Title: LSM14B (Protein LSM14 homolog B) in Homo sapiens (entries 1 to 298 of 597)

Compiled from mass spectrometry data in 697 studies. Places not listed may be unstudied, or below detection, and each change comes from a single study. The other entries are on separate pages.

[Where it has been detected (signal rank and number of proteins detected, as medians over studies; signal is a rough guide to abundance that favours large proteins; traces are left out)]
• germinal vesicle oocytes	rank 230 of 6000 (1 study)
• 2-cell embryo	rank 410 of 6100 (1 study)
• oocytes	rank 260 of 1900 (1 study)
• COR-L24 cells	rank 1100 of 8500 (1 study)
• neurons	rank 990 of 5800 (1 study)
• AsPC-1 cells	rank 1100 of 6700 (1 study)
• MAST109 cells	rank 1200 of 8700 (1 study)
• Mast97 cells	rank 1300 of 8700 (1 study)
• NCI-H929 cells	rank 1300 of 8500 (1 study)
• stem cell-derived cerebral organoids	rank 1100 of 5600 (1 study)
• KCNR cells	rank 1400 of 8700 (1 study)
• KBM-7 cells	rank 1400 of 7500 (1 study)
• iPSC-derived neural cells	rank 1500 of 8300 (1 study)
• JJN-3 cells	rank 1500 of 8400 (1 study)
• giant cell tumor of bone cells	rank 1300 of 7000 (1 study)
• telencephalic organoids	rank 1300 of 5900 (1 study)
• double-positive cells	rank 1300 of 5800 (1 study)
• NALM-6 cells	rank 1500 of 8100 (1 study)
• iPSC-derived cortical neurons	rank 1200 of 5500 (2 studies, 630 to 1800)
• BT-20 cells	rank 1300 of 6000 (2 studies, 1200 to 1400)
• cultured breast cell line	rank 1400 of 6900 (1 study)
• TIG-3 cells	rank 1400 of 6700 (1 study)
• midbrain organoids	rank 850 of 2500 (1 study)
• osteosarcoma cells	rank 1500 of 7100 (1 study)
• HMC3 cells	rank 1600 of 8100 (2 studies, 950 to 2300)
• BEAS-2B cells	rank 1300 of 5200 (2 studies, 1100 to 1500)
• NLF cells	rank 1200 of 3600 (1 study)
• ERα-CALUX cells	rank 1300 of 4700 (1 study)
• induced pluripotent stem cells	rank 1700 of 7200 (19 studies, middle half 1500 to 1900)
• SNU-C5 cells (Homo sapiens with Escherichia coli)	rank 1900 of 9100 (1 study)
• AC16 cells	rank 1600 of 6500 (2 studies, 1400 to 1800)
• embryoid bodies	rank 1700 of 7200 (1 study)
• H441 cells	rank 1800 of 7600 (3 studies, 1700 to 3200)
• neural progenitor cells	rank 1600 of 6500 (4 studies, 710 to 2300)
• AC16 cells (Homo sapiens with Severe acute respiratory syndrome coronavirus 2)	rank 1300 of 4400 (1 study)
• NB1 cells	rank 1900 of 8300 (2 studies, 1700 to 2000)
• SNU-C5 cells	rank 1800 of 8000 (1 study)
• hESC-derived organoids	rank 1800 of 7200 (1 study)
• cortical plate	rank 1100 of 2600 (1 study)
• LM2 cells	rank 1800 of 7400 (1 study)
• RC-K8 cells	rank 1900 of 7800 (1 study)
• 1321N1 cells	rank 2200 of 11000 (1 study)
• NT2 cells	rank 1700 of 6100 (2 studies, 1200 to 2200)
• A2780 cells	rank 1900 of 7600 (2 studies, 170 to 3600)
• blastocyst	rank 1700 of 5800 (1 study)
• iPSC-derived neurons	rank 1900 of 6800 (6 studies, 1100 to 4200)
• frontal lobe	rank 1200 of 3000 (1 study)
• iPSC-derived neuronal cells	rank 2000 of 7600 (1 study)
• IMR-32 cells	rank 1300 of 3200 (1 study)
• 1BR3-hTERT cells	rank 2000 of 7400 (1 study)
• OE33 cells	rank 1400 of 3700 (1 study)
• SEM cells	rank 2100 of 8100 (1 study)
• iPSC-derived dopaminergic neurons	rank 2200 of 8800 (1 study)
• SU.86.86 cells	rank 2100 of 7900 (1 study)
• T-ALL cells	rank 2100 of 7500 (1 study)
• C-28/I2 cells	rank 1500 of 3800 (1 study)
• prostate cancer cells	rank 2000 of 7100 (3 studies, 1100 to 3900)
• cortical organoids	rank 1700 of 4900 (3 studies, 660 to 2300)
• skin fibroblasts	rank 1500 of 3800 (3 studies, 460 to 1800)
• MCF-7 cells	rank 1800 of 5400 (25 studies, middle half 1500 to 2300)
• iPSC-derived midbrain progenitor cells	rank 2000 of 6700 (1 study)
• cerebral organoids	rank 1900 of 6100 (7 studies, 190 to 2200)
• SK-N-BE(2) cells (Homo sapiens with Human alphaherpesvirus 3)	rank 1900 of 5600 (1 study)
• embryonic stem cells	rank 2100 of 7100 (6 studies, 1600 to 2400)
• bone marrow mesenchymal stem cells	rank 2100 of 7100 (1 study)
• AML cells	rank 2000 of 6200 (2 studies, 1400 to 2600)
• H9 embryonic stem cells	rank 1700 of 4600 (1 study)
• LS180 cells	rank 2700 of 11000 (1 study)
• LNCaP cells	rank 2100 of 6300 (5 studies, 1500 to 4100)
• luminal progenitor cells	rank 2000 of 5800 (1 study)
• trophectoderm-like cells	rank 2400 of 8600 (1 study)
• gastric cancer cell lines	rank 2200 of 7500 (1 study)
• neural stem cells	rank 2400 of 8400 (2 studies, 2000 to 2800)
• osteoblasts	rank 2200 of 7100 (1 study)
• KM12 cells	rank 1900 of 5500 (2 studies, 1900 to 2000)
• LP-1 cells	rank 2400 of 8100 (1 study)
• dentate gyrus	rank 1800 of 4900 (1 study)
• U2OS cells	rank 2000 of 5900 (16 studies, middle half 1600 to 2500)
• HUVEC-CS cells	rank 2000 of 5900 (1 study)
• SW480 cells	rank 2200 of 6900 (5 studies, 1500 to 3000)
• urothelial tumoroids	rank 1700 of 3800 (1 study)
• urothelial tumor cells	rank 1600 of 3700 (1 study)
• SH-SY5Y cells	rank 2300 of 7300 (14 studies, middle half 1900 to 2600)
• tumor	rank 2100 of 6200 (1 study)
• ventricular zone	rank 1400 of 2600 (1 study)
• 451Lu cells	rank 1700 of 4000 (1 study)
• KYSE-270 cells	rank 2500 of 8300 (1 study)
• T24 cells	rank 2400 of 7700 (2 studies, 2200 to 2600)
• lymphoma cell lines	rank 2600 of 9100 (1 study)
• Ishikawa cells	rank 2000 of 5400 (2 studies)
• MRC-5 cells (Homo sapiens with Simian adenovirus Y25 with Severe acute respiratory syndrome coronavirus 2)	rank 2100 of 5900 (1 study)
• LM3 cells	rank 2000 of 5300 (1 study)
• pluripotent stem cell-derived neurons	rank 1800 of 4100 (1 study)
• mammary xenograft tumor (Homo sapiens with Mus musculus)	rank 2500 of 8100 (1 study)
• RCC4 cells	rank 2200 of 6300 (1 study)
• AMO-1 cells	rank 1400 of 2600 (1 study)
• SW620 cells	rank 2300 of 6500 (5 studies, 1400 to 2400)
• OECM-1 cells	rank 2300 of 6700 (1 study)
• GAMG cells	rank 2400 of 7000 (2 studies, 2200 to 2500)
• 143B cells	rank 1900 of 4500 (1 study)
• NT2-D1 cells	rank 2000 of 4800 (1 study)
• colon cancer cells	rank 2200 of 6100 (1 study)
• cerebellum	rank 1800 of 3900 (1 study)
• MD55A3 cells	rank 2500 of 7700 (1 study)
• NCI-H660 cells	rank 2800 of 9500 (1 study)
• Flp-In T-REx 293 cells	rank 2600 of 8300 (1 study)
• MRC-5 cells	rank 2000 of 4700 (2 studies, 1800 to 2200)
• iPSC-derived cardiomyocyte differentiation culture	rank 1900 of 4400 (1 study)
• HEL cells	rank 2100 of 5500 (1 study)
• SCaBER cells	rank 2100 of 5400 (1 study)
• pluripotent stem cells	rank 2200 of 5600 (1 study)
• OCI cells	rank 1500 of 2600 (1 study)
• SW1990 cells	rank 2400 of 7000 (1 study)
• Caco-2 cells	rank 2100 of 5200 (5 studies, 1200 to 3400)
• SK-MEL-28 cells	rank 3100 of 11000 (1 study)
• HL-60 cells	rank 2300 of 5900 (1 study)
• SupT1 cells	rank 1400 of 2300 (1 study)
• Panc 10.05 cells	rank 2200 of 5500 (1 study)
• PNT1A cells	rank 2200 of 5300 (1 study)
• OPM-2 cells	rank 2700 of 8100 (1 study)
• PEO1 cells	rank 2400 of 6300 (1 study)
• BT-549 cells	rank 2500 of 7000 (3 studies, 2100 to 2900)
• KM12C cells	rank 2500 of 6800 (1 study)
• NB4 cells	rank 2300 of 6000 (1 study)
• mammary epithelial and breast cancer cell lines	rank 2000 of 4300 (1 study)
• HaCaT cells	rank 2500 of 7100 (4 studies, 2300 to 3600)
• MKN cells	rank 1400 of 2200 (1 study)
• ME-1 cells	rank 2300 of 5800 (1 study)
• medulloblastoma	rank 2700 of 7700 (2 studies, 2400 to 3000)
• Kasumi-1 cells	rank 2200 of 5000 (2 studies, 1700 to 2600)
• K029A cells	rank 2500 of 6600 (1 study)
• pancreas	rank 1400 of 2000 (1 study)
• DLD-1 cells	rank 2700 of 7800 (4 studies, 1700 to 3200)
• T47D cells	rank 2100 of 4800 (7 studies, 1400 to 3600)
• aortic smooth muscle cells	rank 2200 of 5300 (1 study)
• HT-29 cells	rank 2800 of 8300 (4 studies, 1300 to 3800)
• TT cells	rank 2800 of 8100 (1 study)
• Caco-2 cells (Homo sapiens with Severe acute respiratory syndrome coronavirus 2)	rank 2200 of 5100 (4 studies, 1200 to 2800)
• MDA-MB-468 cells	rank 2600 of 6700 (3 studies, 2100 to 2800)
• MelJuSo cells	rank 2600 of 6700 (1 study)
• SK-N-SH cells (Homo sapiens with West Nile virus)	rank 1800 of 3200 (1 study)
• CA1 region of hippocampus	rank 2300 of 5300 (1 study)
• Jurkat cells	rank 2500 of 6500 (13 studies, middle half 2200 to 3200)
• HGEK-16 gingival keratinocytes	rank 1700 of 3100 (1 study)
• iPSC-derived midbrain dopaminergic neurons	rank 2600 of 6800 (2 studies, 2500 to 2700)
• MFM223 and MDA-MB-231 cells	rank 2600 of 6900 (1 study)
• WM239A cells	rank 2700 of 7200 (1 study)
• BeWo b30 cells	rank 2000 of 4000 (1 study)
• iPS cells	rank 2000 of 3800 (4 studies, 1600 to 2300)
• HGEK-16 gingival keratinocytes (Homo sapiens with Aggregatibacter aphrophilus)	rank 1800 of 3300 (1 study)
• NUGC cells	rank 1500 of 2200 (1 study)
• LS1034 cells	rank 2800 of 7900 (1 study)
• HGEK-16 gingival keratinocytes (Homo sapiens with Aggregatibacter aphrophilus with Aggregatibacter actinomycetemcomitans)	rank 1800 of 3300 (1 study)
• NCI-H1975 cells	rank 2800 of 7900 (1 study)
• podocytes	rank 1700 of 2900 (1 study)
• LNCaP AI cells	rank 2600 of 6700 (1 study)
• MDA-MB-231 cells	rank 2300 of 5100 (27 studies, middle half 2000 to 2600)
• PC-3 cells	rank 2600 of 6600 (8 studies, middle half 2300 to 3100)
• foreskin fibroblasts	rank 2700 of 7200 (1 study)
• testis	rank 2400 of 5700 (1 study)
• Huh7 cells	rank 2900 of 7900 (6 studies, 2600 to 4100)
• HPDE cells	rank 1600 of 2500 (1 study)
• SK-MEL-239 cells	rank 2200 of 4700 (1 study)
• Huh7 cells (Homo sapiens with Severe acute respiratory syndrome coronavirus 2)	rank 2500 of 5900 (2 studies, 2200 to 2700)
• 293T cells (Homo sapiens with Severe acute respiratory syndrome coronavirus 2)	rank 2800 of 7600 (1 study)
• HAP1 cells	rank 2700 of 7100 (10 studies, middle half 2400 to 3700)
• RKO cells	rank 2700 of 7000 (5 studies, 1800 to 4700)
• LX-2 cells	rank 2800 of 7300 (2 studies, 2400 to 3200)
• HCT116 cells	rank 2500 of 5900 (26 studies, middle half 2200 to 2900)
• OMM2.5 cells	rank 1900 of 3400 (1 study)
• 293T cells	rank 2800 of 7600 (1 study)
• hematopoietic stem cells	rank 1900 of 3500 (1 study)
• K562 cells	rank 2700 of 6900 (18 studies, middle half 2400 to 3100)
• induced neurons	rank 2800 of 7600 (3 studies, 2300 to 3300)
• KM12SM cells	rank 2700 of 6700 (1 study)
• spleen	rank 1900 of 3200 (1 study)
• KG-1 cells	rank 2600 of 6000 (1 study)
• HPAC cells	rank 2600 of 6100 (1 study)
• brainstem organoids	rank 1800 of 3000 (1 study)
• RD cells	rank 2900 of 7700 (2 studies, 2500 to 3300)
• SK-N-BE(2)-C cells	rank 2300 of 4700 (1 study)
• HMEC-1 cells	rank 1900 of 3300 (1 study)
• HGEK-16 gingival keratinocytes (Homo sapiens with Aggregatibacter actinomycetemcomitans)	rank 1900 of 3300 (1 study)
• medulloblastoma tumor	rank 3000 of 8300 (1 study)
• keratinocytes	rank 2200 of 4200 (4 studies, 1700 to 3000)
• naive pluripotent stem cells	rank 2200 of 4300 (1 study)
• iPSC-derived astrocytes	rank 2800 of 6900 (2 studies, 2400 to 3100)
• ChiPS4 cells	rank 2100 of 3900 (1 study)
• metastatic pancreatic ductal adenocarcinoma tumor	rank 2800 of 7000 (1 study)
• RPMI-8226 cells	rank 2600 of 6200 (2 studies, 2300 to 3000)
• brain organoids (Homo sapiens with Oropouche virus)	rank 2400 of 5200 (1 study)
• SiHa cells (Homo sapiens with Human papillomavirus type 16)	rank 2100 of 3900 (1 study)
• MCF7 and T47D cells	rank 2900 of 7400 (1 study)
• Calu-3 cells	rank 2900 of 7400 (2 studies, 2600 to 3200)
• KG-1a cells	rank 2700 of 6000 (1 study)
• HEK293T cells	rank 2600 of 5700 (32 studies, middle half 1900 to 3200)
• UT-7 cells	rank 2600 of 5900 (1 study)
• WaGa cells (Homo sapiens with Merkel cell polyomavirus)	rank 2200 of 4200 (1 study)
• glioblastoma cells	rank 2900 of 7200 (3 studies, 1600 to 4600)
• Ewing sarcoma xenograft tumors (Homo sapiens with Mus musculus)	rank 2600 of 5600 (1 study)
• OE19 cells	rank 2000 of 3200 (1 study)
• VL-17A cells	rank 2700 of 6100 (1 study)
• HFFF-TERT fibroblasts	rank 2900 of 6900 (2 studies, 2800 to 3000)
• neuroblastoma cells	rank 2200 of 3800 (1 study)
• neural stem cell spheroids	rank 1800 of 2600 (1 study)
• 22Rv1 cells	rank 2600 of 5600 (6 studies, 1900 to 3700)
• bronchial epithelial cells	rank 2600 of 5500 (1 study)
• HepG2 cells	rank 2900 of 6700 (16 studies, middle half 2400 to 3200)
• melanoma tumor	rank 1900 of 2700 (1 study)
• HEL92.1.7 cells	rank 2700 of 5800 (1 study)
• cultured cancer cells	rank 3200 of 8300 (1 study)
• SK-N-SH cells (Homo sapiens with Japanese encephalitis virus)	rank 2000 of 3200 (1 study)
• DU145 cells	rank 2800 of 6200 (2 studies, 2400 to 3200)
• Hs 578T cells	rank 2700 of 5600 (2 studies, 2300 to 3000)
• HFFF-TERT fibroblasts (Homo sapiens with Vaccinia virus)	rank 3000 of 6900 (2 studies, 2900 to 3100)
• Huh7 cells (Homo sapiens with SARS coronavirus)	rank 2900 of 6500 (1 study)
• fibroblasts (Homo sapiens with human cytomegalovirus)	rank 2900 of 6600 (1 study)
• HSC-6 cells	rank 2000 of 3200 (1 study)
• MOLT-16 cells	rank 2100 of 3400 (1 study)
• MOLT-4 cells	rank 2700 of 5600 (2 studies, 2100 to 3300)
• MIA PaCa-2 cells	rank 2800 of 6100 (5 studies, 1800 to 5000)
• QBI-293 cells	rank 3000 of 7000 (1 study)
• NCI-H292 cells	rank 2800 of 6000 (1 study)
• A431 cells	rank 3300 of 8000 (2 studies, 3200 to 3300)
• leukemic stem/progenitor cells	rank 3300 of 7800 (1 study)
• T-REx-293 cells	rank 3100 of 7100 (2 studies, 2800 to 3400)
• SK-N-SH cells	rank 2100 of 3300 (1 study)
• H1299 cells	rank 3200 of 7300 (3 studies, 2300 to 4300)
• A549 cells (Homo sapiens with Simian adenovirus Y25 with Severe acute respiratory syndrome coronavirus 2)	rank 3000 of 6400 (1 study)
• OVCAR-3 cells	rank 3500 of 8700 (2 studies, 3000 to 4000)
• kidney organoids	rank 2200 of 3500 (1 study)
• Ramos cells	rank 2800 of 5500 (4 studies, 2600 to 3100)
• SK-N-BE(2) cells	rank 3000 of 6600 (2 studies, 1800 to 4300)
• breast	rank 2900 of 5900 (1 study)
• HPB-ALL cells	rank 2100 of 3200 (1 study)
• U-87 MG cells	rank 3400 of 7900 (2 studies, 3100 to 3600)
• jejunal enteroids	rank 3100 of 6700 (1 study)
• Burkitt lymphoma tumor	rank 2600 of 4900 (1 study)
• HCT-15 cells	rank 2900 of 5900 (2 studies, 2800 to 3000)
• mobilized peripheral blood CD34+ cells	rank 3500 of 8300 (1 study)
• N/TERT keratinocytes	rank 2600 of 4700 (1 study)
• glioma stem cells	rank 3200 of 7000 (1 study)
• WPMY-1 cells	rank 2100 of 3100 (1 study)
• colorectal cancer organoids	rank 3000 of 6200 (3 studies, 1900 to 4100)
• KARPAS-45 cells	rank 2200 of 3400 (1 study)
• Flp-In 293 cells	rank 3400 of 7700 (1 study)
• lentoid bodies	rank 3600 of 8700 (1 study)
• CD4+ T cells	rank 3400 of 7700 (2 studies)
• SKOV3-IP1 cells	rank 3100 of 6300 (1 study)
• MCF7-TR cells	rank 2200 of 3100 (1 study)
• pancreatic cancer cells	rank 3200 of 7000 (2 studies, 3200 to 3300)
• MM.1S cells	rank 3000 of 6100 (6 studies, 2000 to 3500)
• CCRF-CEM cells	rank 2300 of 3600 (1 study)
• LUHMES cells	rank 2700 of 4700 (2 studies, 1800 to 3500)
• Calu-3 cells (Homo sapiens with Severe acute respiratory syndrome coronavirus 2)	rank 3400 of 7400 (3 studies, 2600 to 4100)
• kidney tubular epithelial cells	rank 3700 of 9200 (1 study)
• SCC61 cells	rank 2200 of 3300 (1 study)
• BE(2)-C cells	rank 2900 of 5400 (2 studies, 1800 to 4000)
• colorectal tumor	rank 3500 of 8000 (2 studies, 3000 to 4000)
• MEL202 R625G-DEG cells	rank 3500 of 7900 (1 study)
• HCC1937 cells	rank 2500 of 4100 (1 study)
• U251 cells	rank 3200 of 6600 (2 studies, 2700 to 3700)
• OKF6/TERT1 cells	rank 2500 of 4100 (1 study)
• iPSC-derived endothelial cells	rank 3200 of 6700 (1 study)
• oral squamous cell carcinoma	rank 2700 of 4600 (1 study)
• BT-474 cells	rank 3000 of 5800 (4 studies, 2100 to 3500)
• mesenchymal stem cells	rank 3300 of 6900 (2 studies, 3000 to 3600)
• OCI-Ly1 cells	rank 3500 of 7900 (1 study)
• iPSC-derived astrocytes (Homo sapiens with JC polyomavirus)	rank 3500 of 7600 (1 study)
• SK-MEL-147 cells	rank 3600 of 8000 (1 study)
• nasal epithelium ALI culture	rank 2600 of 4300 (1 study)
• MOLM-13 cells	rank 3500 of 7600 (2 studies, 3000 to 4000)
• HT-1080 cells	rank 3200 of 6200 (4 studies, 2300 to 3500)
• A431/CCKBR cells	rank 2400 of 3500 (1 study)
• OVCAR-8 cells	rank 3200 of 6300 (2 studies, 2600 to 3800)
• GP2d cells	rank 3200 of 6200 (1 study)
• SNU-387 cells	rank 3200 of 6300 (2 studies)
• A375 cells	rank 3200 of 6200 (10 studies, middle half 2500 to 3600)
• SET-2 cells	rank 3100 of 5900 (1 study)
• UM-UC-3 cells	rank 2900 of 5200 (1 study)
• OCI-AML5 cells	rank 3100 of 5900 (1 study)
• skin organoid epidermis	rank 3400 of 7100 (1 study)
• PeTa cells	rank 2400 of 3700 (1 study)
• MKL-1 cells (Homo sapiens with Merkel cell polyomavirus)	rank 2500 of 3900 (1 study)
• temporal cortex	rank 3000 of 5300 (1 study)
• BLM cells	rank 3600 of 7700 (1 study)
• LOUCY cells	rank 2500 of 3600 (1 study)
• EBC-1 cells	rank 3400 of 7100 (1 study)
• SUM159PT cells	rank 3200 of 6000 (4 studies, 2200 to 3400)
• PL-21 cells	rank 3100 of 5700 (1 study)
• heart left ventricle	rank 3400 of 6800 (2 studies, 3200 to 3600)
• CHME3 cells	rank 2500 of 3800 (1 study)
• bladder cancer cell lines	rank 2900 of 4900 (1 study)
• PSN1 cells	rank 3900 of 8900 (1 study)
• colon organoids	rank 3600 of 7500 (1 study)
• GSC456 glioblastoma stem cells	rank 3400 of 7000 (1 study)
• stem cell-derived islets	rank 2800 of 4700 (1 study)
• OCI-AML3 cells	rank 2700 of 4300 (3 studies, 2600 to 2800)